# Neurospora crassa cit-1 Citrate synthase, mitochondrial [P34085]

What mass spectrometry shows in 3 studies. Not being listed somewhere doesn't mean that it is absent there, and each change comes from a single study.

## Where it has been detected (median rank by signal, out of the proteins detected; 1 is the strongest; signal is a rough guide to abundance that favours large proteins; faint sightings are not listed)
cultured cells [#76 of 3200 (2 studies, 62 to 91)]
mycelium [#94 of 3600 (1 study)]
conidia [#150 of 3600 (1 study)]